CELE_K08D12.3 – CCHC-type domain-containing protein, Caenorhabditis elegans [Q966I7]

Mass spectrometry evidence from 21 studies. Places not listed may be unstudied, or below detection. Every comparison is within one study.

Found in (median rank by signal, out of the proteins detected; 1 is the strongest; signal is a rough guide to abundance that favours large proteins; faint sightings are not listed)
- adult worm: rank 360 of 2100 (1 study)
- embryo: rank 420 of 1900 (1 study)
- whole body: rank 660 of 4700 (5 studies, 520 to 1700)
- L4 larva: rank 390 of 1700 (1 study)
- whole organism: rank 1100 of 4000 (4 studies, 700 to 3300)
- larva: rank 1000 of 3300 (1 study)
- dauer larva: rank 1100 of 3100 (1 study)
- whole animal: rank 1500 of 4700 (4 studies, 640 to 2000)
- young adult: rank 1700 of 5200 (2 studies, 920 to 2500)

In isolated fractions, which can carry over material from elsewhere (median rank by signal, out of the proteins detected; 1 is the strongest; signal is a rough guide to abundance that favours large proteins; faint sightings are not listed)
- whole-animal lysate, soluble fraction: rank 790 of 4000 (1 study)

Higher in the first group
- adult day 10 vs adult day 1 — single whole adult Caenorhabditis elegans worms — 2× (n=10)
- day 6 vs day 0, wild type — insoluble protein aggregates from Caenorhabditis elegans — 3.2× (n=3)

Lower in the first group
- ufd-3 mutant vs wild type — whole Caenorhabditis elegans worms — 1.6× (n=3)
- added Sip1 vs no added chaperone — insoluble fraction of lysate from non-synchronized hsp-17 deletion Caenorhabditis elegans heated at 37 °C — 5.5× (n=4)

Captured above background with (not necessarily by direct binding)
- Sip1 pull-down vs pre-immune serum control, at 37 °C — antiserum co-immunoprecipitations from lysate of mixed-stage Caenorhabditis elegans worms — 2.4× (n=3)
- UV-crosslinked vs non-crosslinked oligo(dT) capture, wild type — oligo(dT) pull-downs from young adult wild-type Caenorhabditis elegans worms — 190× (n=2)
- UV-crosslinked vs non-crosslinked oligo(dT) capture, vhl-1(ok161) mutant — oligo(dT) pull-downs from young adult vhl-1(ok161) mutant Caenorhabditis elegans worms — 23× (n=2)